Homo sapiens ATF3 Cyclic AMP-dependent transcription factor ATF-3 [P18847]

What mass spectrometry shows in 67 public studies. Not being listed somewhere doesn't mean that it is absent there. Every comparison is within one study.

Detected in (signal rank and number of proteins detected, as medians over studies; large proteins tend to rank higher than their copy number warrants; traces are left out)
- KMS-34 cells	#2600 of 4700 (1 study)
- monocyte-derived macrophages	#3000 of 5800 (1 study)
- Flp-In T-REx 293 cells	#4500 of 8300 (1 study)
- SK-N-BE(2) cells	#4400 of 7600 (1 study)
- HFFF-TERT fibroblasts (Homo sapiens with Human betaherpesvirus 5)	#4700 of 7800 (1 study)
- HEK293 cells	#5500 of 8200 (6 studies, 3000 to 5900)
- NCI-H660 cells	#6000 of 9500 (1 study)
- MCF7 cells	#6100 of 8900 (1 study)

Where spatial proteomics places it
- nucleus	NCI-H1568 cells, NCI-H1975 cells, NCI-H2009 cells, NCI-H727 cells, HEK293 cells

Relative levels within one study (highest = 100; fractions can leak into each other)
- upper aerodigestive tract cancer cell lines 100, esophagus cancer cell lines 88, stomach cancer cell lines 88, endometrium cancer cell lines 67, down to kidney cancer cell lines 24
- HCC1954 cells 100, HCC1187 cells 89, HCC70 cells 80, BT-549 cells 55, down to LCC2 cells 34
- HCC1143 cells 100, BT-20 cells 87, SUM149PT cells 86, T47D cells 73, down to CAL-51 cells 27
- HCC1599 cells 100, HCC2157 cells 100, HCC1937 cells 65, BT-549 cells 65, down to MDA-MB-453 cells 31
- RPMI-8402 cells 100, COG-LL-332h cells 55, CCRF-HSB-2 cells 41, COG-LL-356h cells 39, down to MOLT-14 cells 14
- fractions of neural stem cells: nucleus 100, whole 25, cytosol 10

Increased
- human A431 epidermoid carcinoma cells | gefitinib (24 h) vs untreated, both with control siRNA | 1.4-fold (n=3)
- human A431 epidermoid carcinoma cells | gefitinib (48 h) vs untreated, both with BCL6 siRNA | 1.5-fold (n=3)
- human A549 cells | NS1 G184R vs NS1 G184 virus (dsRNA-binding mutant, F103/M106 background) | quantified only in dsRBD mutant FM G184R (n=6)
- human A549 lung epithelial cells | A. baumannii outer membrane vesicles (100 μg/ml, 3 h) vs PBS | 3.7-fold (n=5)
- human ALL-SIL T-cell acute lymphoblastic leukemia cells | triciribine (6 h) vs DMSO (6 h) | 2.1-fold (n=4)
- primary B cells isolated from human peripheral blood and cultured | EBV infection (2 days) vs uninfected | 3.2-fold (n=3)
- primary B cells isolated from human peripheral blood and cultured | EBV infection (4 days) vs uninfected | 2.6-fold (n=3)
- primary B cells isolated from human peripheral blood and cultured | EBV infection (7 days) vs uninfected | 3.1-fold (n=3)
- primary B cells isolated from human peripheral blood and cultured | EBV infection (14 days) vs uninfected | 3.1-fold (n=3)
- primary B cells isolated from human peripheral blood and cultured | EBV infection (28 days) vs uninfected | 3.2-fold (n=3)
- cultured human cells (FamB set) | Torin plus CK2 inhibitor vs Torin alone | 1.8-fold (n=4)
- cultured human cells (FamB set) | Torin plus ATR inhibitor vs Torin alone | 1.4-fold (n=4)
- laser-microdissected epithelial cells from human fallopian tube lesions and high-grade serous carcinoma | STIL vs FOXJ1-negative epithelium | 2-fold (n=8)
- subcellular fractions of human fibroblast cells | Sendai virus infection vs uninfected | 2.1-fold (n=3)
- human H460 lung cancer cells | TM9SF2 knockdown vs non-targeting shRNA control | 1.6-fold (n=3)
- human HCT116 cells with auxin-inducible degron-tagged UPF1 | auxin-induced UPF1 depletion (6 h) vs DMSO | 4.9-fold (n=4)
- human HCT116 cells with auxin-inducible degron-tagged UPF1 | auxin-induced UPF1 depletion (12 h) vs DMSO | 10-fold (n=3)
- human HCT116 cells with auxin-inducible degron-tagged UPF1 | auxin-induced UPF1 depletion (15 h) vs DMSO | 2.4-fold (n=5)
- human HCT116 cells with auxin-inducible degron-tagged UPF1 | auxin-induced UPF1 depletion (18 h) vs DMSO | 4.8-fold (n=5)
- human HCT116 cells with auxin-inducible degron-tagged UPF1 | auxin-induced UPF1 depletion (24 h) vs DMSO | 15-fold (n=4)
- human HEK293 cells | BI03058451 (1 µM, 24 h) vs DMSO | 1.8-fold (n=3)
- human HEK293 cells | CC-885 (1 µM, 24 h) vs DMSO | 1.6-fold (n=3)
- human HEK293 cells | MFN2 knockout vs wild type | 1.5-fold (n=5)
- human HEK293 cells | COX6B1 knockout vs wild type | 3.9-fold (n=3)
- human HEK293 cells | ATP5F1B knockout vs wild type | 3.7-fold (n=3)
- human HEK293 cells | SDHA knockout vs control | 2.4-fold (n=3)
- human HEK293 wild-type cells | hypoxia (1% O2, 1 week) vs normoxia (21% O2) | 7.7-fold (n=3)
- human HEK cells with inducible His-tagged AFG3L2 | doxycycline-induced AFG3L2 E408Q vs uninduced (DMSO) | 1.5-fold (n=5)
- human HEK cells with inducible His-tagged SPG7 | doxycycline-induced SPG7 E409Q vs uninduced (DMSO) | 2.3-fold (n=5)
- human HEK293T cells | chronic heat stress 39 °C for 4 days vs 37 °C, Hsp90β knockout | 2.1-fold (n=3)
- human HEK293T cells | cPDS vs untreated | 1.7-fold (n=5)
- human HEK293T cells | MG132 vs DMSO in complete medium | 17-fold (n=4)
- human HEK293T cells | MLN4924 vs DMSO in complete medium | 2.3-fold (n=4)
- human HEK293T cells | MG132 vs DMSO in cysteine-free medium | 18-fold (n=4)
- human HEK293T cells | MLN4924 vs DMSO in cysteine-free medium | 2.1-fold (n=4); this study has 2 more such comparisons
- human HepG2 hepatoma cells | acetaminophen plus interleukin-6 vs interleukin-6 alone | quantified only in IL-6 + APAP (n=3)
- human HepG2 hepatoma cells | acetaminophen vs DMSO vehicle | quantified only in APAP (n=3)
- human HMC3 microglial cells | narciclasine (24 h) vs DMSO | 20-fold (n=3)
- human HMC3 microglial cells | Torin2 (24 h) vs DMSO | 5.6-fold (n=3)
- human HT-1080 fibrosarcoma cells | elesclomol with CuCl2 vs vehicle (DMSO) | 5.5-fold (n=3)
- human HT29 colorectal cancer cells | PHD2 and GSTP1 double knockout vs control | 5.7-fold (n=3)
- human Huh7 hepatoma cells | 10 mM FAC vs untreated | 1.8-fold (n=4)
- human Huh7 hepatoma cells | 10 mM FAC with copper vs untreated | 2.8-fold (n=4)
- preterm infant-derived intestinal epithelial organoid monolayers | LPS and flagellin (3 h) vs untreated | 1.6-fold (n=30)
- human Ff-I01 iPSCs differentiated into hepatocyte-like cells in 2D culture | day 4 of differentiation vs day 0 iPSCs | 7.3-fold (n=2)
- human K562 leukemia cells | CDS2 knockout vs control sgRNA | 2.4-fold (n=4)
- human KASUMI-2 acute lymphoblastic leukemia cells | triciribine (6 h) vs DMSO (6 h) | 1.9-fold (n=4)
- human LNCaP cells grown in charcoal-stripped serum medium | 10 nM R1881 vs ethanol vehicle | 2.2-fold (n=3)
- human LNCaP cells | compound T (48 h) vs DMSO | 8.3-fold (n=3)
- early-stage non-small cell lung cancer tumours | large cell neuroendocrine carcinoma vs adenocarcinoma | 2.1-fold (n=10)
- IL-2 expanded human MAIT cells isolated from blood and cultured | stimulation (anti-CD3/CD28, IL-12, IL-18, 18 h) vs IL-2 only | 2.9-fold (n=4)
- human MM.1S multiple myeloma cells | E14 (1 µM, 18 h) vs DMSO | 4.3-fold (n=4)
- human NCI-H1944 lung adenocarcinoma cells | IFN-γ (24 h) vs no IFN-γ, both with negative control siRNA | 2-fold (n=3)
- human NCI-H1944 lung adenocarcinoma cells | IFN-γ (48 h) vs no IFN-γ, both with negative control siRNA | 2.9-fold (n=3)
- human NCI-H1944 lung adenocarcinoma cells | IFN-γ (24 h) vs no IFN-γ, both with PTP4A1 siRNA | 2.1-fold (n=3)
- human NCI-H1944 lung adenocarcinoma cells | IFN-γ (48 h) vs no IFN-γ, both with PTP4A1 siRNA | 1.8-fold (n=3)
- human OMM2.5 uveal melanoma cells expressing Cas9 with a doxycycline-inducible CDS2 sgRNA | doxycycline-induced CDS2 knockout vs DMSO vehicle | 5.4-fold (n=3)
- human OPM2 multiple myeloma cells | 3 nM carfilzomib (16 h) vs DMSO | 2.9-fold (n=3)
- human OVCAR3 ovarian cancer cells | wheldone (1 µM, 24 h) vs DMSO | 2.5-fold (n=3)
- human P12-ICHIKAWA T-cell acute lymphoblastic leukemia cells | triciribine (6 h) vs DMSO (6 h) | 1.6-fold (n=4)
- pancreatic cells differentiated in vitro from human embryonic stem cell line HUES8 | day 59 duct-like organoids vs day 13 pancreatic progenitors | 2.7-fold (n=3)
- human PC3 cells | compound T (48 h) vs DMSO | quantified only in PC3 T (n=3)
- human PC-3 prostate cancer cells | β-boswellic acid (50 µM, 48 h) vs untreated | 2.5-fold (n=3)
- primary human hepatocytes in culture | diclofenac (6 h) vs untreated | 2-fold (n=3)
- PMA-differentiated human THP-1 cells expressing dCas9-KRAB (CRISPRi) | LPS (100 ng/ml, 8 h) vs unstimulated | 1.9-fold (n=6)
- PMA-differentiated human THP-1 macrophages | MVA infection with cytosine arabinoside (12 h) vs mock-infected (12 h) | 1.5-fold (n=2)
- PMA-differentiated human THP-1 macrophages | heat-inactivated MVA (12 h) vs mock-infected (12 h) | 2.9-fold (n=2)
- human U1 promonocytic cells latently infected with HIV-1 | prostratin vs untreated | 3.9-fold (n=3)
- human U1 promonocytic cells latently infected with HIV-1 | DON vs untreated | 1.7-fold (n=3)
- human U1 promonocytic cells latently infected with HIV-1 | DON plus prostratin vs untreated | 5.1-fold (n=3)
- human U937 promonocytic cells | DON vs untreated | 2.5-fold (n=3)
- human U937 promonocytic cells | DON plus prostratin vs untreated | 3.4-fold (n=3)
- human VL-17A cells (HepG2 derivative overexpressing alcohol dehydrogenase and CYP2E1) | 100 mM ethanol for 48 h vs untreated | 2.3-fold (n=5)

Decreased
- human HEK293 cells | MFN2-FLAG re-expression vs MFN2 knockout | 1.6-fold (n=5)
- human HEK293 cells | AOX expression in COX6B1 knockout vs COX6B1 knockout | 2-fold (n=3)
- human HEK293T cells | chronic heat stress 39 °C for 1 day vs 37 °C, wild type | 2.3-fold (n=3)
- human HEK293T cells | chronic heat stress 39 °C for 4 days vs 37 °C, wild type | 3.4-fold (n=3)
- human JMSU1 bladder cancer cells | erdafitinib-resistant vs parental | 1.6-fold (n=3)
- human MM.1S multiple myeloma cells | palbociclib (24 h) vs DMSO | 1.5-fold (n=2)
- human MM.1S multiple myeloma cells | YKL-06-102 (24 h) vs DMSO | 1.4-fold (n=2)

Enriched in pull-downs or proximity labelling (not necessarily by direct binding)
- BirA fusion streptavidin pull-downs from human CTV-1 cells | PU.1 ΔQ-BirA vs NLS-BirA | 4.1-fold (n=3)
- BioID streptavidin pull-downs from human HEK293T cells | TRMT112-BirA* pull-down vs eGFP-BirA* | 2.7-fold (n=5)
- streptavidin pull-downs of biotinylated proteins from human HEK293T cells expressing miniTurbo fusions | MAFG miniTurbo pull-down (DMSO) vs NLS-miniTurbo control | quantified only in MAFG DMSO (n=2)
- anti-JUN immunoprecipitates from nuclear extracts of human SAOS-2 cells | JUN IP in DMSO-treated cells vs JUN IP in JUN-knockout cells | 6.6-fold (n=4)
- streptavidin pull-downs from human U2OS Flp-In T-REx cells expressing TurboID fusions, induced with tetracycline for 24 h | TurboID-Δ133p53β pull-down vs TurboID alone | quantified only in Δ133p53β (n=3)

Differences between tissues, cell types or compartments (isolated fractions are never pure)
- Homo sapiens HEK293F cells | nuclear fraction vs cytoplasmic fraction | quantified only in nucleus input (n=4)
- human neural stem cells | nucleus vs whole cell input | 3.9-fold higher (n=4)
- human neural stem cells | nucleus vs cytosol | 10-fold higher (n=4)

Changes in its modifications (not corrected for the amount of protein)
- T162 phosphorylation (P18847): human HCT116 cells | Salmonella infection (30 min) vs uninfected | 6.2-fold higher (n=3)
- T162 phosphorylation (P18847): human HCT116 cells | Salmonella infection (2 h) vs uninfected | 9.4-fold higher (n=3)
- T162 phosphorylation (P18847): human HCT116 cells | Salmonella infection for 2 h vs 30 min | 1.6-fold higher (n=3)
- T162 phosphorylation (P18847): human pancreatic islets from an organ donor | GLP-1 (100 nM) vs buffer with 10 mM glucose | 3.7-fold lower (n=4)
- T162 phosphorylation (P18847): human pluripotent stem cells differentiating into cerebral organoids | 4 days vs 0 min of differentiation | 1.9-fold higher (n=4)
- T162 phosphorylation (P18847): human pluripotent stem cells differentiating into cerebral organoids | 8 days vs 0 min of differentiation | 6.1-fold higher (n=4)